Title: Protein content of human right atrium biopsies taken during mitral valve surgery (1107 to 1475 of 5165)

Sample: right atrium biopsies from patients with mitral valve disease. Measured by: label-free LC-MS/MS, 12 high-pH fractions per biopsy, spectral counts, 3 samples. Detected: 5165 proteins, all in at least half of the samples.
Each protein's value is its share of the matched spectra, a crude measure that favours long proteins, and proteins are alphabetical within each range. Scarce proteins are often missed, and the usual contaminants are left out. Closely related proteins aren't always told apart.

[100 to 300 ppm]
ABI3BP (Target of Nesh-SH3); ACP1 (Low molecular weight phosphotyrosine protein phosphatase); ACSS3 (Acyl-CoA synthetase short-chain family member 3, mitochondrial); ACTR2 (Actin-related protein 2); ACY1 (Aminoacylase-1); ADHFE1 (Hydroxyacid-oxoacid transhydrogenase, mitochondrial); ADIRF (Adipogenesis regulatory factor); ADK (Adenosine kinase); AFDN (Afadin); AGO1 (Protein argonaute-1); AHCYL1 (S-adenosylhomocysteine hydrolase-like protein 1); AKAP1 (A-kinase anchor protein 1, mitochondrial).
AKAP13 (A-kinase anchor protein 13); ALDH1A2 (Retinal dehydrogenase 2); ALDH1L1 (Cytosolic 10-formyltetrahydrofolate dehydrogenase); ALDH3A2 (Aldehyde dehydrogenase family 3 member A2); ANK1 (Ankyrin-1); AP2M1 (AP-2 complex subunit mu); AP3B1 (AP-3 complex subunit beta-1); AP3D1 (AP-3 complex subunit delta-1); APMAP (Adipocyte plasma membrane-associated protein); APOBEC2 (C->U-editing enzyme APOBEC-2); APPL1 (DCC-interacting protein 13-alpha); ARL3 (ADP-ribosylation factor-like protein 3).
ARPC1A (Actin-related protein 2/3 complex subunit 1A); ARPC3 (Actin-related protein 2/3 complex subunit 3); ASS1 (Argininosuccinate synthase); ATP5MJ (ATP synthase F(0) complex subunit j, mitochondrial); BCAP29 (B-cell receptor-associated protein 29); BCO2 (Carotenoid-cleaving dioxygenase, mitochondrial); BGN (Biglycan); BSG (Basigin); C2 (Complement C2); C4BPA (C4b-binding protein alpha chain); CACYBP (Calcyclin-binding protein); CCDC127 (Coiled-coil domain-containing protein 127).
CCDC22 (Coiled-coil domain-containing protein 22); CCDC93 (Coiled-coil domain-containing protein 93); CD109 (CD109 antigen); CD59 (CD59 glycoprotein); CDC42BPB (Serine/threonine-protein kinase MRCK beta); CDK18 (Cyclin-dependent kinase 18); CHL1 (Neural cell adhesion molecule L1-like protein); CHMP2A (Charged multivesicular body protein 2a); CHMP4B (Charged multivesicular body protein 4b); CLASP2 (CLIP-associating protein 2); CLIC1 (Chloride intracellular channel protein 1); CLPB (Mitochondrial disaggregase).
CLYBL (Citramalyl-CoA lyase, mitochondrial); CMC1 (COX assembly mitochondrial protein homolog); CNBP (CCHC-type zinc finger nucleic acid binding protein); COA3 (Cytochrome c oxidase assembly factor 3 homolog, mitochondrial); COPG1 (Coatomer subunit gamma-1); COPS3 (COP9 signalosome complex subunit 3); COPS7A (COP9 signalosome complex subunit 7a); CORO1B (Coronin-1B); COX7C (Cytochrome c oxidase subunit 7C, mitochondrial); CRIP1 (Cysteine-rich protein 1); CRK (Adapter molecule crk); CRYL1 (Lambda-crystallin homolog).
CSNK2A1 (Casein kinase II subunit alpha); CTNNA3 (Catenin alpha-3); CUL3 (Cullin-3); CUL4A (Cullin-4A); CYGB (Cytoglobin); DAP3 (Small ribosomal subunit protein mS29); DBN1 (Drebrin); DBNL (Drebrin-like protein); DDX6 (Probable ATP-dependent RNA helicase DDX6); DHTKD1 (2-oxoadipate dehydrogenase complex component E1); DKK3 (Dickkopf-related protein 3); DNAJA3 (DnaJ homolog subfamily A member 3, mitochondrial).
DNAJB4 (DnaJ homolog subfamily B member 4); DNAJC3 (DnaJ homolog subfamily C member 3); DPP3 (Dipeptidyl peptidase 3); DYNC1I2 (Cytoplasmic dynein 1 intermediate chain 2); DYNLL2 (Dynein light chain 2, cytoplasmic); EARS2 (Nondiscriminating glutamyl-tRNA synthetase EARS2, mitochondrial); EHD3 (EH domain-containing protein 3); EIF2S3 (Eukaryotic translation initiation factor 2 subunit 3); EIF3B (Eukaryotic translation initiation factor 3 subunit B); EIF3D (Eukaryotic translation initiation factor 3 subunit D); EIF3I (Eukaryotic translation initiation factor 3 subunit I); EIF4H (Eukaryotic translation initiation factor 4H).
EIF5B (Eukaryotic translation initiation factor 5B); ELOC (Elongin-C); EML1 (Echinoderm microtubule-associated protein-like 1); EML2 (Echinoderm microtubule-associated protein-like 2); ENAH (Protein enabled homolog); ENG (Endoglin); ENO2 (Gamma-enolase); EPHX1 (Epoxide hydrolase 1); EPHX2 (Bifunctional epoxide hydrolase 2); EPN1 (Epsin-1); ERC1 (ELKS/Rab6-interacting/CAST family member 1); ESYT2 (Extended synaptotagmin-2).
EXOC1 (Exocyst complex component 1); EXOC8 (Exocyst complex component 8); F12 (Coagulation factor XII); F9 (Coagulation factor IX); FAHD1 (Oxaloacetate tautomerase FAHD1, mitochondrial); FAM136A (Protein FAM136A); FARSA (Phenylalanine--tRNA ligase alpha subunit); FBXO40 (F-box only protein 40); FKBP4 (Peptidyl-prolyl cis-trans isomerase FKBP4); FLOT1 (Flotillin-1); FN3K (Fructosamine-3-kinase); FUNDC2 (FUN14 domain-containing protein 2).
FXR1 (RNA-binding protein FXR1); G3BP1 (Ras GTPase-activating protein-binding protein 1); G3BP2 (Ras GTPase-activating protein-binding protein 2); GART (Trifunctional purine biosynthetic protein adenosine-3); GATM (Glycine amidinotransferase, mitochondrial); GIT2 (ARF GTPase-activating protein GIT2); GNAS (Guanine nucleotide-binding protein G(s) subunit alpha isoforms short); GOLGB1 (Golgin subfamily B member 1); GPS1 (COP9 signalosome complex subunit 1); GPX1 (Glutathione peroxidase 1); GPX3 (Glutathione peroxidase 3); GRB2 (Growth factor receptor-bound protein 2).
GSS (Glutathione synthetase); H1-10 (Histone H1.10); H2AX (Histone H2AX); HABP2 (Factor VII-activating protease); HARS1 (Histidine--tRNA ligase, cytoplasmic); HARS2 (Histidine--tRNA ligase, mitochondrial); HDGF (Hepatoma-derived growth factor); HDHD2 (Haloacid dehalogenase-like hydrolase domain-containing protein 2); HDHD5 (Haloacid dehalogenase-like hydrolase domain-containing 5); HEBP1 (Heme-binding protein 1); HEBP2 (Heme-binding protein 2); HECTD1 (E3 ubiquitin-protein ligase HECTD1).
HLA-B (HLA class I histocompatibility antigen, B alpha chain); HNMT (Histamine N-methyltransferase); HNRNPAB (Heterogeneous nuclear ribonucleoprotein A/B); HNRNPDL (Heterogeneous nuclear ribonucleoprotein D-like); HNRNPR (Heterogeneous nuclear ribonucleoprotein R); HPRT1 (Hypoxanthine-guanine phosphoribosyltransferase); HSD17B8 ((3R)-3-hydroxyacyl-CoA dehydrogenase); HSPA12A (Heat shock 70 kDa protein 12A); HSPB3 (Heat shock protein beta-3); HSPB8 (Heat shock protein beta-8); IGF2R (Cation-independent mannose-6-phosphate receptor); IMPDH2 (Inosine-5'-monophosphate dehydrogenase 2).
IPO5 (Importin-5); ISOC2 (Isochorismatase domain-containing protein 2); ITGA1 (Integrin alpha-1); ITIH3 (Inter-alpha-trypsin inhibitor heavy chain H3); ITSN1 (Intersectin-1); KCTD12 (BTB/POZ domain-containing protein KCTD12); KLC4 (Kinesin light chain 4); KLHL41 (Kelch-like protein 41); LACTB (Serine beta-lactamase-like protein LACTB, mitochondrial); LACTB2 (Endoribonuclease LACTB2); LGALS3BP (Galectin-3-binding protein); LMCD1 (LIM and cysteine-rich domains protein 1).
LRG1 (Leucine-rich alpha-2-glycoprotein); LRRFIP2 (Leucine-rich repeat flightless-interacting protein 2); LYPLAL1 (Lysophospholipase-like protein 1); LYRM4 (LYR motif-containing protein 4); LYRM7 (Complex III assembly factor LYRM7); LYZ (Lysozyme C); MAGED2 (Melanoma-associated antigen D2); MANF (Mesencephalic astrocyte-derived neurotrophic factor); MAP3K20 (Mitogen-activated protein kinase kinase kinase 20); MAPRE2 (Microtubule-associated protein RP/EB family member 2); MARS1 (Methionine--tRNA ligase, cytoplasmic); MAT2A (S-adenosylmethionine synthase isoform type-2).
MCAM (Cell surface glycoprotein MUC18); ME3 (NADP-dependent malic enzyme, mitochondrial); MECR (Enoyl-[acyl-carrier-protein] reductase, mitochondrial); METAP2 (Methionine aminopeptidase 2); MFN1 (Mitofusin-1); MIA3 (Transport and Golgi organization protein 1 homolog); MIF (Macrophage migration inhibitory factor); MIX23 (Protein MIX23); MLEC (Malectin); MPC2 (Mitochondrial pyruvate carrier 2); MPI (Mannose-6-phosphate isomerase); MPST (3-mercaptopyruvate sulfurtransferase).
MRPS15 (Small ribosomal subunit protein uS15m); MRPS18B (Small ribosomal subunit protein mS40); MRPS25 (Small ribosomal subunit protein mS25); MRPS26 (Small ribosomal subunit protein mS26); MRPS27 (Small ribosomal subunit protein mS27); MRPS28 (Small ribosomal subunit protein bS1m); MRPS35 (Small ribosomal subunit protein mS35); MRPS6 (Small ribosomal subunit protein bS6m); MRPS7 (Small ribosomal subunit protein uS7m); MSRA (Mitochondrial peptide methionine sulfoxide reductase); MSRB2 (Methionine-R-sulfoxide reductase B2, mitochondrial); MT-CO2 (Cytochrome c oxidase subunit 2).
MTARC2 (Mitochondrial amidoxime reducing component 2); MTCH1 (Mitochondrial carrier homolog 1); MTCH2 (Mitochondrial carrier homolog 2); MTDH (Protein LYRIC); MTPN (Myotrophin); MUSTN1 (Musculoskeletal embryonic nuclear protein 1); MXRA7 (Matrix-remodeling-associated protein 7); MYH4 (Myosin-4); MYZAP (Myocardial zonula adherens protein); NADK2 (NAD kinase 2, mitochondrial); NANS (N-acetylneuraminate-9-phosphate synthase); NAPG (Gamma-soluble NSF attachment protein).
NARS1 (Asparagine--tRNA ligase, cytoplasmic); NAXD (ATP-dependent (S)-NAD(P)H-hydrate dehydratase); NDUFAF2 (NADH dehydrogenase [ubiquinone] 1 alpha subcomplex assembly factor 2); NDUFAF4 (NADH dehydrogenase [ubiquinone] 1 alpha subcomplex assembly factor 4); NDUFB3 (NADH dehydrogenase [ubiquinone] 1 beta subcomplex subunit 3); NDUFB5 (NADH dehydrogenase [ubiquinone] 1 beta subcomplex subunit 5, mitochondrial); NHERF2 (Na(+)/H(+) exchange regulatory cofactor NHE-RF2); NID1 (Nidogen-1); NOMO1 (BOS complex subunit NOMO1); NT5C (5'(3')-deoxyribonucleotidase, cytosolic type); NTN1 (Netrin-1); NUCKS1 (Nuclear ubiquitous casein and cyclin-dependent kinase substrate 1).
OSBP (Oxysterol-binding protein 1); OXSM (3-oxoacyl-[acyl-carrier-protein] synthase, mitochondrial); OXSR1 (Serine/threonine-protein kinase OSR1); PACS1 (Phosphofurin acidic cluster sorting protein 1); PARP1 (Poly [ADP-ribose] polymerase 1); PBXIP1 (Pre-B-cell leukemia transcription factor-interacting protein 1); PCBD1 (Pterin-4-alpha-carbinolamine dehydratase); PCYOX1 (Prenylcysteine oxidase 1); PCYT1A (Choline-phosphate cytidylyltransferase A); PCYT2 (Ethanolamine-phosphate cytidylyltransferase); PDAP1 (28 kDa heat- and acid-stable phosphoprotein); PDCD5 (Programmed cell death protein 5).
PDE3A (cGMP-inhibited 3',5'-cyclic phosphodiesterase 3A); PDK3 ([Pyruvate dehydrogenase (acetyl-transferring)] kinase isozyme 3, mitochondrial); PEA15 (Astrocytic phosphoprotein PEA-15); PECAM1 (Platelet endothelial cell adhesion molecule); PFDN5 (Prefoldin subunit 5); PFDN6 (Prefoldin subunit 6); PGLS (6-phosphogluconolactonase); PGLYRP2 (N-acetylmuramoyl-L-alanine amidase); PGM2 (Phosphopentomutase); PIN1 (Peptidyl-prolyl cis-trans isomerase NIMA-interacting 1); PITPNA (Phosphatidylinositol transfer protein alpha isoform); PLEKHA5 (Pleckstrin homology domain-containing family A member 5).
PLXNB2 (Plexin-B2); PPA1 (Inorganic pyrophosphatase); PPIL1 (Peptidyl-prolyl cis-trans isomerase-like 1); PPP1R2 (Protein phosphatase inhibitor 2); PPP2R2A (Serine/threonine-protein phosphatase 2A 55 kDa regulatory subunit B alpha isoform); PRDX4 (Peroxiredoxin-4); PRKAG2 (5'-AMP-activated protein kinase subunit gamma-2); PRMT5 (Protein arginine N-methyltransferase 5); PROS1 (Vitamin K-dependent protein S); PRXL2A (Peroxiredoxin-like 2A); PSMA5 (Proteasome subunit alpha type-5); PSMB3 (Proteasome subunit beta type-3).
PSMB4 (Proteasome subunit beta type-4); PSMB5 (Proteasome subunit beta type-5); PSMB7 (Proteasome subunit beta type-7); PSMD6 (26S proteasome non-ATPase regulatory subunit 6); PSMD9 (26S proteasome non-ATPase regulatory subunit 9); PTBP1 (Polypyrimidine tract-binding protein 1); PTCD3 (Small ribosomal subunit protein mS39); PTER (N-acetyltaurine hydrolase); PTMA (Prothymosin alpha); RAB10 (Ras-related protein Rab-10); RAB11B (Ras-related protein Rab-11B); RAB1B (Ras-related protein Rab-1B).
RAB21 (Ras-related protein Rab-21); RAB2A (Ras-related protein Rab-2A); RABEP1 (Rab GTPase-binding effector protein 1); RACK1 (Small ribosomal subunit protein RACK1); RAD50 (DNA repair protein RAD50); RALB (Ras-related protein Ral-B); RALY (RNA-binding protein Raly); RANBP2 (E3 SUMO-protein ligase RanBP2); RAP1B (Ras-related protein Rap-1b); RDH14 (Retinol dehydrogenase 14); RECQL (ATP-dependent DNA helicase Q1); REXO2 (Oligoribonuclease, mitochondrial).
RIDA (2-iminobutanoate/2-iminopropanoate deaminase); RNPEP (Aminopeptidase B); RO60 (RNA-binding protein RO60); RPL11 (Large ribosomal subunit protein uL5); RPL21 (Large ribosomal subunit protein eL21); RPL22 (Large ribosomal subunit protein eL22); RPL30 (Large ribosomal subunit protein eL30); RPL34 (Large ribosomal subunit protein eL34); RPL36 (Large ribosomal subunit protein eL36); RPL3L (Ribosomal protein uL3-like); RPL9 (Large ribosomal subunit protein uL6); RPLP0 (Large ribosomal subunit protein uL10).
RPLP2 (Large ribosomal subunit protein P2); RPS10 (Small ribosomal subunit protein eS10); RPS15 (Small ribosomal subunit protein uS19); RPS15A (Small ribosomal subunit protein uS8); RPS17 (Small ribosomal subunit protein eS17); RPS20 (Small ribosomal subunit protein uS10); RPS25 (Small ribosomal subunit protein eS25); RPS5 (Small ribosomal subunit protein uS7); RPS6KA3 (Ribosomal protein S6 kinase alpha-3); S100A11 (Protein S100-A11); S100A9 (Protein S100-A9); SAA4 (Serum amyloid A-4 protein).
SARS2 (Serine--tRNA ligase, mitochondrial); SCRN1 (Secernin-1); SDR39U1 (Epimerase family protein SDR39U1); SEC22B (Vesicle-trafficking protein SEC22b); SEPTIN10 (Septin-10); SERPINB9 (Serpin B9); SERPINF2 (Alpha-2-antiplasmin); SGCG (Gamma-sarcoglycan); SH3GLB1 (Endophilin-B1); SKP1 (S-phase kinase-associated protein 1); SLC27A1 (Long-chain fatty acid transport protein 1); SLC8A1 (Sodium/calcium exchanger 1).
SMC1A (Structural maintenance of chromosomes protein 1A); SMC3 (Structural maintenance of chromosomes protein 3); SMPX (Small muscular protein); SMS (Spermine synthase); SNCA (Alpha-synuclein); SNRNP70 (U1 small nuclear ribonucleoprotein 70 kDa); SNX3 (Sorting nexin-3); SOD3 (Extracellular superoxide dismutase [Cu-Zn]); SPATA20 (Spermatogenesis-associated protein 20); SPON1 (Spondin-1); SRSF3 (Serine/arginine-rich splicing factor 3); STAT1 (Signal transducer and activator of transcription 1-alpha/beta).
STAT3 (Signal transducer and activator of transcription 3); STOM (Stomatin); STRN (Striatin); STUB1 (E3 ubiquitin-protein ligase CHIP); SUB1 (Activated RNA polymerase II transcriptional coactivator p15); SUGT1 (Protein SGT1 homolog); SUOX (Sulfite oxidase, mitochondrial); TARDBP (TAR DNA-binding protein 43); TARS1 (Threonine--tRNA ligase 1, cytoplasmic); TATDN1 (Deoxyribonuclease TATDN1); TBC1D4 (TBC1 domain family member 4); TBCB (Tubulin-folding cofactor B).
TCAP (Telethonin); TGFB1I1 (Transforming growth factor beta-1-induced transcript 1 protein); THOP1 (Thimet oligopeptidase); TIMM10 (Mitochondrial import inner membrane translocase subunit Tim10); TIMM13 (Mitochondrial import inner membrane translocase subunit Tim13); TIMM21 (Mitochondrial import inner membrane translocase subunit Tim21); TIMM50 (Mitochondrial import inner membrane translocase subunit TIM50); TJP2 (Tight junction protein 2); TMPO (Lamina-associated polypeptide 2, isoforms beta/gamma); TMSB10 (Thymosin beta-10); TNS2 (Tensin-2); TOM1 (Target of Myb1 membrane trafficking protein).
TPPP (Tubulin polymerization-promoting protein); TRIM25 (E3 ubiquitin/ISG15 ligase TRIM25); TRIP10 (Cdc42-interacting protein 4); TRMT10C (tRNA methyltransferase 10 homolog C); TXN (Thioredoxin); TXNL1 (Thioredoxin-like protein 1); UBA6 (Ubiquitin-like modifier-activating enzyme 6); UBE2L3 (Ubiquitin-conjugating enzyme E2 L3); UBE2V1 (Ubiquitin-conjugating enzyme E2 variant 1); UBQLN2 (Ubiquilin-2); UCHL3 (Ubiquitin carboxyl-terminal hydrolase isozyme L3); UFL1 (E3 UFM1-protein ligase 1).
UPF1 (Regulator of nonsense transcripts 1); UQCRH (Cytochrome b-c1 complex subunit 6, mitochondrial); USP9X (Ubiquitin carboxyl-terminal hydrolase 9X); VBP1 (Prefoldin subunit 3); VPS36 (Vacuolar protein-sorting-associated protein 36); VPS4A (Vacuolar protein sorting-associated protein 4A); XPNPEP1 (Xaa-Pro aminopeptidase 1); YBX1 (Y-box-binding protein 1); YWHAH (14-3-3 protein eta).